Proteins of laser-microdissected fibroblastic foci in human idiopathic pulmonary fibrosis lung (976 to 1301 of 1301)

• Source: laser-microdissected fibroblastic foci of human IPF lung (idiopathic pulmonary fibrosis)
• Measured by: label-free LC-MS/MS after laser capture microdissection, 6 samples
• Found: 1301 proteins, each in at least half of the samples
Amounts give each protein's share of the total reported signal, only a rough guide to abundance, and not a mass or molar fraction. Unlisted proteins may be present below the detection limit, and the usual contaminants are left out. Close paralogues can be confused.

symbol	accession	description	abundance (ppm)	seen in
LSM6	P62312	U6 snRNA-associated Sm-like protein LSm6	78	4/6
DCPS	Q96C86	m7GpppX diphosphatase	78	5/6
UFL1	O94874	E3 UFM1-protein ligase 1	78	5/6
PRKAA1	Q13131	5'-AMP-activated protein kinase catalytic subunit alpha-1	78	5/6
DDX6	P26196	Probable ATP-dependent RNA helicase DDX6	78	5/6
CD74	P04233	HLA class II histocompatibility antigen gamma chain	78	5/6
SQOR	Q9Y6N5	Sulfide:quinone oxidoreductase, mitochondrial	77	6/6
CA2	P00918	Carbonic anhydrase 2	77	5/6
BSG	P35613	Basigin	77	3/6
MAT2B	Q9NZL9	Methionine adenosyltransferase 2 subunit beta	77	4/6
EMD	P50402	Emerin	76	3/6
SNRNP200	O75643	U5 small nuclear ribonucleoprotein 200 kDa helicase	76	6/6
VWA5A	O00534	von Willebrand factor A domain-containing protein 5A	76	4/6
HDGF	P51858	Hepatoma-derived growth factor	76	4/6
G3BP1	Q13283	Ras GTPase-activating protein-binding protein 1	76	4/6
IGHG3	P01860	Immunoglobulin heavy constant gamma 3	75	4/6
NES	P48681	Nestin	75	5/6
ETF1	P62495	Eukaryotic peptide chain release factor subunit 1	75	5/6
PYCARD	Q9ULZ3	Apoptosis-associated speck-like protein containing a CARD	75	4/6
ENAH	Q8N8S7	Protein enabled homolog	75	5/6
ATL3	Q6DD88	Atlastin-3	75	4/6
RECQL	P46063	ATP-dependent DNA helicase Q1	75	4/6
SERPINB9	P50453	Serpin B9	75	4/6
VAPA	Q9P0L0	Vesicle-associated membrane protein-associated protein A	74	4/6
PYGL	P06737	Glycogen phosphorylase, liver form	74	5/6
NOMO2/NOMO3/NOMO1	Q5JPE7	BOS complex subunit NOMO2	74	4/6
TNKS1BP1	Q9C0C2	182 kDa tankyrase-1-binding protein	74	4/6
USP14	P54578	Ubiquitin carboxyl-terminal hydrolase 14	74	5/6
STAT3	P40763	Signal transducer and activator of transcription 3	74	4/6
CPQ	Q9Y646	Carboxypeptidase Q	74	5/6
NNT	Q13423	NAD(P) transhydrogenase, mitochondrial	74	6/6
HSPA4	P34932	Heat shock 70 kDa protein 4	74	5/6
CYFIP1	Q7L576	Cytoplasmic FMR1-interacting protein 1	74	5/6
PTPA	Q15257	Serine/threonine-protein phosphatase 2A activator	73	5/6
PAICS	P22234	Bifunctional phosphoribosylaminoimidazole carboxylase/phosphoribosylaminoimidazole succinocarboxamide synthetase	73	4/6
SNX9	Q9Y5X1	Sorting nexin-9	73	3/6
PALM	O75781	Paralemmin-1	73	5/6
FHL1	Q13642	Four and a half LIM domains protein 1	73	3/6
PDHB	P11177	Pyruvate dehydrogenase E1 component subunit beta, mitochondrial	72	4/6
PSMD13	Q9UNM6	26S proteasome non-ATPase regulatory subunit 13	72	5/6
UGGT1	Q9NYU2	UDP-glucose:glycoprotein glucosyltransferase 1	71	5/6
QKI	Q96PU8	KH domain-containing RNA-binding protein QKI	71	4/6
PLXDC2	Q6UX71	Plexin domain-containing protein 2	71	3/6
RRAS	P10301	Ras-related protein R-Ras	71	5/6
EHD1	Q9H4M9	EH domain-containing protein 1	71	5/6
OLFML3	Q9NRN5	Olfactomedin-like protein 3	70	4/6
P4HA2	O15460	Prolyl 4-hydroxylase subunit alpha-2	70	4/6
FAP	Q12884	Prolyl endopeptidase FAP	70	5/6
NMT1	P30419	Glycylpeptide N-tetradecanoyltransferase 1	70	3/6
C5	P01031	Complement C5	69	4/6
ANP32A	P39687	Acidic leucine-rich nuclear phosphoprotein 32 family member A	69	4/6
GPS1	Q13098	COP9 signalosome complex subunit 1	69	4/6
PLOD1	Q02809	Procollagen-lysine,2-oxoglutarate 5-dioxygenase 1	69	4/6
PEA15	Q15121	Astrocytic phosphoprotein PEA-15	68	4/6
IMPDH2	P12268	Inosine-5'-monophosphate dehydrogenase 2	68	4/6
TPPP3	Q9BW30	Tubulin polymerization-promoting protein family member 3	68	5/6
P3H4	Q92791	Endoplasmic reticulum protein SC65	68	4/6
PHGDH	O43175	D-3-phosphoglycerate dehydrogenase	68	5/6
U2AF1	Q01081	Splicing factor U2AF 35 kDa subunit	67	3/6
LEMD2	Q8NC56	LEM domain-containing protein 2	67	5/6
CYRIB	Q9NUQ9	CYFIP-related Rac1 interactor B	67	4/6
NCSTN	Q92542	Nicastrin	67	5/6
GALM	Q96C23	Galactose mutarotase	67	4/6
PRPF19	Q9UMS4	Pre-mRNA-processing factor 19	66	5/6
AP2A2	O94973	AP-2 complex subunit alpha-2	66	6/6
ME2	P23368	NAD-dependent malic enzyme, mitochondrial	66	5/6
PFDN2	Q9UHV9	Prefoldin subunit 2	66	5/6
MGST3	O14880	Glutathione S-transferase 3, mitochondrial	65	3/6
CYB5B	O43169	Cytochrome b5 type B	65	3/6
ACADM	P11310	Medium-chain specific acyl-CoA dehydrogenase, mitochondrial	65	4/6
GRHPR	Q9UBQ7	Glyoxylate reductase/hydroxypyruvate reductase	64	3/6
MYDGF	Q969H8	Myeloid-derived growth factor	64	4/6
ALDOC	P09972	Fructose-bisphosphate aldolase C	64	4/6
GSTK1	Q9Y2Q3	Glutathione S-transferase kappa 1	64	4/6
NAP1L1	P55209	Nucleosome assembly protein 1-like 1	64	3/6
ZNF207	O43670	BUB3-interacting and GLEBS motif-containing protein ZNF207	63	4/6
AK3	Q9UIJ7	GTP:AMP phosphotransferase AK3, mitochondrial	63	3/6
GCA	P28676	Grancalcin	63	3/6
PEPD	P12955	Xaa-Pro dipeptidase	63	4/6
NDUFV1	P49821	NADH dehydrogenase [ubiquinone] flavoprotein 1, mitochondrial	63	4/6
SNX6	Q9UNH7	Sorting nexin-6	62	3/6
COX6C	P09669	Cytochrome c oxidase subunit 6C	62	3/6
GET3	O43681	ATPase GET3	62	4/6
M6PR	P20645	Cation-dependent mannose-6-phosphate receptor	62	4/6
ALDH3A2	P51648	Aldehyde dehydrogenase family 3 member A2	61	4/6
USP9X	Q93008	Ubiquitin carboxyl-terminal hydrolase 9X	61	5/6
DDX19A/DDX19B	Q9NUU7	ATP-dependent RNA helicase DDX19A	61	4/6
HK3	P52790	Hexokinase-3	61	5/6
VAMP3	Q15836	Vesicle-associated membrane protein 3	61	3/6
ACP2	P11117	Lysosomal acid phosphatase	61	5/6
HACD3	Q9P035	Very-long-chain (3R)-3-hydroxyacyl-CoA dehydratase 3	60	4/6
PDIA5	Q14554	Protein disulfide-isomerase A5	60	3/6
CAB39	Q9Y376	Calcium-binding protein 39	60	4/6
GSTA1/GSTA2/GSTA3	P08263	Glutathione S-transferase A1	60	3/6
SNRNP70	P08621	U1 small nuclear ribonucleoprotein 70 kDa	60	4/6
HSD17B12	Q53GQ0	Very-long-chain 3-oxoacyl-CoA reductase	60	4/6
CAVIN2	O95810	Caveolae-associated protein 2	59	5/6
TAP2	Q03519	Antigen peptide transporter 2	59	3/6
ENO2	P09104	Gamma-enolase	59	4/6
KTN1	Q86UP2	Kinectin	58	4/6
AGT	P01019	Angiotensinogen	58	3/6
PPP1R12A	O14974	Protein phosphatase 1 regulatory subunit 12A	58	4/6
RBP4	P02753	Retinol-binding protein 4	58	4/6
LAMB2	P55268	Laminin subunit beta-2	57	5/6
PDCD5	O14737	Programmed cell death protein 5	57	4/6
CMPK1	P30085	UMP-CMP kinase	57	4/6
CAST	P20810	Calpastatin	57	3/6
GLB1	P16278	Beta-galactosidase	57	4/6
ARPC1A	Q92747	Actin-related protein 2/3 complex subunit 1A	57	4/6
FAM120A	Q9NZB2	Constitutive coactivator of PPAR-gamma-like protein 1	57	3/6
BUB3	O43684	Mitotic checkpoint protein BUB3	57	4/6
C7	P10643	Complement component C7	56	3/6
GFUS	Q13630	GDP-L-fucose synthase	56	4/6
GNA11	P29992	Guanine nucleotide-binding protein subunit alpha-11	56	3/6
APOE	P02649	Apolipoprotein E	56	4/6
SLC4A1	P02730	Band 3 anion transport protein	56	5/6
GLOD4	Q9HC38	Glyoxalase domain-containing protein 4	55	4/6
UQCRC2	P22695	Cytochrome b-c1 complex subunit 2, mitochondrial	55	6/6
TOM1	O60784	Target of Myb1 membrane trafficking protein	55	4/6
PGM5	Q15124	Phosphoglucomutase-like protein 5	54	4/6
EIF5	P55010	Eukaryotic translation initiation factor 5	54	4/6
CORO7	P57737	Coronin-7	53	4/6
DDX23	Q9BUQ8	Probable ATP-dependent RNA helicase DDX23	53	4/6
PRRC1	Q96M27	Protein PRRC1	53	3/6
MYO1B	O43795	Unconventional myosin-Ib	53	6/6
PPIC	P45877	Peptidyl-prolyl cis-trans isomerase C	53	4/6
SRSF9	Q13242	Serine/arginine-rich splicing factor 9	52	3/6
ASPH	Q12797	Aspartyl/asparaginyl beta-hydroxylase	52	3/6
SLC25A1	P53007	Tricarboxylate transport protein, mitochondrial	52	4/6
PDLIM2	Q96JY6	PDZ and LIM domain protein 2	52	4/6
TSN	Q15631	Translin	52	4/6
CSRP2	Q16527	Cysteine and glycine-rich protein 2	51	4/6
UBA2	Q9UBT2	SUMO-activating enzyme subunit 2	51	3/6
PRH1	P02810	Salivary acidic proline-rich phosphoprotein 1/2	51	3/6
GARS1	P41250	Glycine--tRNA ligase	51	4/6
HLA-DPA1	P20036	HLA class II histocompatibility antigen, DP alpha 1 chain	51	3/6
SLC25A12	O75746	Electrogenic aspartate/glutamate antiporter SLC25A12, mitochondrial	50	5/6
TJP1	Q07157	Tight junction protein 1	50	4/6
GSTM3	P21266	Glutathione S-transferase Mu 3	50	3/6
COPS4	Q9BT78	COP9 signalosome complex subunit 4	50	3/6
GCN1	Q92616	Stalled ribosome sensor GCN1	50	4/6
CTNNA1	P35221	Catenin alpha-1	49	5/6
AGA	P20933	N(4)-(beta-N-acetylglucosaminyl)-L-asparaginase	49	3/6
RAB5A	P20339	Ras-related protein Rab-5A	49	3/6
MYO6	Q9UM54	Unconventional myosin-VI	49	4/6
SLC25A24	Q6NUK1	Mitochondrial adenyl nucleotide antiporter SLC25A24	49	4/6
TCIRG1	Q13488	V-type proton ATPase 116 kDa subunit a 3	48	4/6
SCPEP1	Q9HB40	Retinoid-inducible serine carboxypeptidase	48	3/6
FLII	Q13045	Protein flightless-1 homolog	48	5/6
CAPS	Q13938	Calcyphosin	48	5/6
SORBS3	O60504	Vinexin	48	4/6
AGRN	O00468	Agrin	48	5/6
SNX5	Q9Y5X3	Sorting nexin-5	47	3/6
TP53I3	Q53FA7	Quinone oxidoreductase PIG3	47	3/6
SUCLG2	Q96I99	Succinate--CoA ligase [GDP-forming] subunit beta, mitochondrial	47	4/6
GFPT1	Q06210	Glutamine--fructose-6-phosphate aminotransferase [isomerizing] 1	47	4/6
PAPSS2	O95340	Bifunctional 3'-phosphoadenosine 5'-phosphosulfate synthase 2	47	4/6
TARDBP	Q13148	TAR DNA-binding protein 43	47	3/6
TFRC	P02786	Transferrin receptor protein 1	47	4/6
LRG1	P02750	Leucine-rich alpha-2-glycoprotein	47	3/6
NME3	Q13232	Nucleoside diphosphate kinase 3	46	4/6
TBCB	Q99426	Tubulin-folding cofactor B	46	3/6
EIF4G2	P78344	Eukaryotic translation initiation factor 4 gamma 2	46	5/6
NAP1L4	Q99733	Nucleosome assembly protein 1-like 4	46	3/6
SMU1	Q2TAY7	WD40 repeat-containing protein SMU1	45	3/6
ACSL1	P33121	Long-chain-fatty-acid--CoA ligase 1	45	4/6
FLOT1	O75955	Flotillin-1	45	4/6
NDUFS3	O75489	NADH dehydrogenase [ubiquinone] iron-sulfur protein 3, mitochondrial	45	3/6
ANK1	P16157	Ankyrin-1	45	4/6
AGR2	O95994	Anterior gradient protein 2 homolog	45	3/6
SRRM2	Q9UQ35	Serine/arginine repetitive matrix protein 2	45	4/6
ERO1A	Q96HE7	ERO1-like protein alpha	44	3/6
LARS1	Q9P2J5	Leucine--tRNA ligase, cytoplasmic	44	5/6
PSMD7	P51665	26S proteasome non-ATPase regulatory subunit 7	44	4/6
NDUFS1	P28331	NADH-ubiquinone oxidoreductase 75 kDa subunit, mitochondrial	44	4/6
WASF2	Q9Y6W5	Actin-binding protein WASF2	44	3/6
ERAP1	Q9NZ08	Endoplasmic reticulum aminopeptidase 1	44	4/6
ALAD	P13716	Delta-aminolevulinic acid dehydratase	44	3/6
RPS6KA3	P51812	Ribosomal protein S6 kinase alpha-3	44	4/6
CD63	P08962	CD63 antigen	44	3/6
PLEKHO2	Q8TD55	Pleckstrin homology domain-containing family O member 2	44	3/6
FAH	P16930	Fumarylacetoacetase	43	3/6
STAT1	P42224	Signal transducer and activator of transcription 1-alpha/beta	43	5/6
SRPRB	Q9Y5M8	Signal recognition particle receptor subunit beta	43	3/6
NME1	P15531	Nucleoside diphosphate kinase A	43	3/6
RALA	P11233	Ras-related protein Ral-A	43	4/6
SKP1	P63208	S-phase kinase-associated protein 1	43	3/6
HLA-DQB1	P01920	HLA class II histocompatibility antigen, DQ beta 1 chain	43	3/6
AIP	O00170	AH receptor-interacting protein	43	3/6
DNM1L	O00429	Dynamin-1-like protein	42	4/6
LIMA1	Q9UHB6	LIM domain and actin-binding protein 1	42	3/6
MTA2	O94776	Metastasis-associated protein MTA2	42	3/6
TRAPPC3	O43617	Trafficking protein particle complex subunit 3	42	3/6
ATP6V0D1	P61421	V-type proton ATPase subunit d 1	42	3/6
UTRN	P46939	Utrophin	41	5/6
SRRT	Q9BXP5	Serrate RNA effector molecule homolog	41	3/6
SNAP23	O00161	Synaptosomal-associated protein 23	41	3/6
HGS	O14964	Hepatocyte growth factor-regulated tyrosine kinase substrate	41	3/6
UQCRB	P14927	Cytochrome b-c1 complex subunit 7	41	3/6
CYBB	P04839	NADPH oxidase 2	41	3/6
PFKM	P08237	ATP-dependent 6-phosphofructokinase, muscle type	41	3/6
DLAT	P10515	Dihydrolipoyllysine-residue acetyltransferase component of pyruvate dehydrogenase complex, mitochondrial	40	3/6
AFG3L2	Q9Y4W6	Mitochondrial inner membrane m-AAA protease component AFG3L2	40	4/6
ITGA5	P08648	Integrin alpha-5	40	3/6
DPP3	Q9NY33	Dipeptidyl peptidase 3	40	3/6
ITGAM	P11215	Integrin alpha-M	39	4/6
TPP2	P29144	Tripeptidyl-peptidase 2	39	4/6
ATP5PD	O75947	ATP synthase peripheral stalk subunit d, mitochondrial	39	3/6
PSMD12	O00232	26S proteasome non-ATPase regulatory subunit 12	39	3/6
GMPPA	Q96IJ6	Mannose-1-phosphate guanylyltransferase regulatory subunit alpha	38	3/6
TXNL1	O43396	Thioredoxin-like protein 1	38	3/6
GBE1	Q04446	1,4-alpha-glucan-branching enzyme	38	3/6
EPB41L3	Q9Y2J2	Band 4.1-like protein 3	38	3/6
CTSS	P25774	Cathepsin S	37	3/6
ARAP1	Q96P48	Arf-GAP with Rho-GAP domain, ANK repeat and PH domain-containing protein 1	37	4/6
H2BC1	Q96A08	Histone H2B type 1-A	37	3/6
ATP2B4/ATP2B3	P23634	Plasma membrane calcium-transporting ATPase 4	36	3/6
SF1	Q15637	Splicing factor 1	36	3/6
AP3B1	O00203	AP-3 complex subunit beta-1	36	3/6
TOR1AIP1	Q5JTV8	Torsin-1A-interacting protein 1	35	3/6
MNDA	P41218	Myeloid cell nuclear differentiation antigen	35	3/6
GLUL	P15104	Glutamine synthetase	35	3/6
GPX8	Q8TED1	Probable glutathione peroxidase 8	35	3/6
AP3D1	O14617	AP-3 complex subunit delta-1	35	3/6
TMOD3	Q9NYL9	Tropomodulin-3	35	3/6
DDX46	Q7L014	Probable ATP-dependent RNA helicase DDX46	34	3/6
SORBS1	Q9BX66	Sorbin and SH3 domain-containing protein 1	34	3/6
CNP	P09543	2',3'-cyclic-nucleotide 3'-phosphodiesterase	34	3/6
CNPY2	Q9Y2B0	Protein canopy homolog 2	34	3/6
HSPA2	P54652	Heat shock-related 70 kDa protein 2	34	3/6
GULP1	Q9UBP9	PTB domain-containing engulfment adapter protein 1	34	3/6
YKT6	O15498	Synaptobrevin homolog YKT6	34	3/6
EDF1	O60869	Endothelial differentiation-related factor 1	33	3/6
MMP9	P14780	Matrix metalloproteinase-9	33	4/6
PPP1R7	Q15435	Protein phosphatase 1 regulatory subunit 7	33	3/6
LSP1	P33241	Lymphocyte-specific protein 1	33	3/6
AIFM1	O95831	Apoptosis-inducing factor 1, mitochondrial	33	3/6
PREP	P48147	Prolyl endopeptidase	33	3/6
NAPRT	Q6XQN6	Nicotinate phosphoribosyltransferase	33	3/6
TLN2	Q9Y4G6	Talin-2	33	3/6
SRP68	Q9UHB9	Signal recognition particle subunit SRP68	33	3/6
NPNT	Q6UXI9	Nephronectin	32	3/6
IPO7	O95373	Importin-7	32	3/6
TCERG1	O14776	Transcription elongation regulator 1	32	3/6
ATP1B1	P05026	Sodium/potassium-transporting ATPase subunit beta-1	32	3/6
EVPL	Q92817	Envoplakin	32	4/6
PLOD2	O00469	Procollagen-lysine,2-oxoglutarate 5-dioxygenase 2	32	3/6
APPL1	Q9UKG1	DCC-interacting protein 13-alpha	31	3/6
CCDC47	Q96A33	PAT complex subunit CCDC47	31	3/6
MICAL1	Q8TDZ2	[F-actin]-monooxygenase MICAL1	31	3/6
VPS18	Q9P253	Vacuolar protein sorting-associated protein 18 homolog	31	4/6
NDUFV2	P19404	NADH dehydrogenase [ubiquinone] flavoprotein 2, mitochondrial	30	3/6
HEBP2	Q9Y5Z4	Heme-binding protein 2	30	3/6
PARP1	P09874	Poly [ADP-ribose] polymerase 1	30	4/6
UBR4	Q5T4S7	E3 ubiquitin-protein ligase UBR4	30	3/6
ATP6V1C1	P21283	V-type proton ATPase subunit C 1	30	3/6
ALDH1L2	Q3SY69	Mitochondrial 10-formyltetrahydrofolate dehydrogenase	30	3/6
AGL	P35573	Glycogen debranching enzyme	30	4/6
NDUFS2	O75306	NADH dehydrogenase [ubiquinone] iron-sulfur protein 2, mitochondrial	29	3/6
SEPTIN8	Q92599	Septin-8	29	3/6
ATP6V0A1	Q93050	V-type proton ATPase 116 kDa subunit a 1	29	4/6
ACIN1	Q9UKV3	Apoptotic chromatin condensation inducer in the nucleus	29	3/6
PI4K2A	Q9BTU6	Phosphatidylinositol 4-kinase type 2-alpha	29	3/6
QSOX1	O00391	Sulfhydryl oxidase 1	29	3/6
S100A14	Q9HCY8	Protein S100-A14	29	4/6
PITHD1	Q9GZP4	PITH domain-containing protein 1	29	3/6
CLINT1	Q14677	Clathrin interactor 1	28	3/6
POLR2B	P30876	DNA-directed RNA polymerase II subunit RPB2	28	4/6
NEK9	Q8TD19	Serine/threonine-protein kinase Nek9	27	3/6
CSPG4	Q6UVK1	Chondroitin sulfate proteoglycan 4	27	3/6
CRYAB	P02511	Alpha-crystallin B chain	27	3/6
IGF2R	P11717	Cation-independent mannose-6-phosphate receptor	27	3/6
POF1B	Q8WVV4	Protein POF1B	27	6/6
NASP	P49321	Nuclear autoantigenic sperm protein	27	3/6
MAPK3	P27361	Mitogen-activated protein kinase 3	26	3/6
VPS13C	Q709C8	Intermembrane lipid transfer protein VPS13C	26	3/6
GSTT1	P30711	Glutathione S-transferase theta-1	26	3/6
CPSF6	Q16630	Cleavage and polyadenylation specificity factor subunit 6	26	3/6
DDX42	Q86XP3	ATP-dependent RNA helicase DDX42	25	3/6
ENDOD1	O94919	Endonuclease domain-containing 1 protein	25	3/6
ECI1	P42126	Enoyl-CoA delta isomerase 1, mitochondrial	25	3/6
MYO1G	B0I1T2	Unconventional myosin-Ig	24	3/6
PPP2R2A	P63151	Serine/threonine-protein phosphatase 2A 55 kDa regulatory subunit B alpha isoform	24	3/6
MACF1	Q9UPN3	Microtubule-actin cross-linking factor 1, isoforms 1/2/3/4/5	24	5/6
CBFB	Q13951	Core-binding factor subunit beta	23	3/6
ALDH6A1	Q02252	Methylmalonate-semialdehyde/malonate-semialdehyde dehydrogenase [acylating], mitochondrial	23	3/6
HOOK3	Q86VS8	Protein Hook homolog 3	23	3/6
GMPS	P49915	GMP synthase [glutamine-hydrolyzing]	23	3/6
ANP32E	Q9BTT0	Acidic leucine-rich nuclear phosphoprotein 32 family member E	22	3/6
BAG6	P46379	Large proline-rich protein BAG6	22	3/6
FDXR	P22570	NADPH:adrenodoxin oxidoreductase, mitochondrial	22	3/6
UBAP2L	Q14157	Ubiquitin-associated protein 2-like	21	3/6
C8B	P07358	Complement component C8 beta chain	21	3/6
LAMA4	Q16363	Laminin subunit alpha-4	21	3/6
LPCAT1	Q8NF37	Lysophosphatidylcholine acyltransferase 1	21	3/6
EPS8L2	Q9H6S3	Epidermal growth factor receptor kinase substrate 8-like protein 2	21	3/6
SUCLA2	Q9P2R7	Succinate--CoA ligase [ADP-forming] subunit beta, mitochondrial	21	3/6
COPS2	P61201	COP9 signalosome complex subunit 2	21	3/6
ARF6	P62330	ADP-ribosylation factor 6	20	3/6
H1-10	Q92522	Histone H1.10	20	3/6
CSK	P41240	Tyrosine-protein kinase CSK	19	3/6
APOB	P04114	Apolipoprotein B-100	19	5/6
GSDMA	Q96QA5	Gasdermin-A	19	4/6
HCLS1	P14317	Hematopoietic lineage cell-specific protein	19	3/6
ITGA11	Q9UKX5	Integrin alpha-11	18	3/6
WASHC5	Q12768	WASH complex subunit 5	18	3/6
IDH3B	O43837	Isocitrate dehydrogenase [NAD] subunit beta, mitochondrial	18	3/6
SNTB1	Q13884	Beta-1-syntrophin	18	3/6
HIBCH	Q6NVY1	3-hydroxyisobutyryl-CoA hydrolase, mitochondrial	18	3/6
LAMA5	O15230	Laminin subunit alpha-5	17	6/6
VWF	P04275	von Willebrand factor	17	4/6
IVD	P26440	Isovaleryl-CoA dehydrogenase, mitochondrial	16	3/6
PPL	O60437	Periplakin	16	5/6
SPTB	P11277	Spectrin beta chain, erythrocytic	16	5/6
MAOA	P21397	Amine oxidase [flavin-containing] A	16	4/6
MUC1	P15941	Mucin-1	15	3/6
SERPINB8	P50452	Serpin B8	15	3/6
MRC1	P22897	Macrophage mannose receptor 1	14	3/6
HAL	P42357	Histidine ammonia-lyase	13	3/6
ALOX5	P09917	Polyunsaturated fatty acid 5-lipoxygenase	13	3/6
SMC3	Q9UQE7	Structural maintenance of chromosomes protein 3	13	3/6
PALM2AKAP2	Q9Y2D5	PALM2-AKAP2 fusion protein	11	4/6
CA3	P07451	Carbonic anhydrase 3	11	3/6
HSPA12B	Q96MM6	Heat shock 70 kDa protein 12B	9.8	3/6
LAMA3	Q16787	Laminin subunit alpha-3	9.6	3/6
COL6A6	A6NMZ7	Collagen alpha-6(VI) chain	8.9	3/6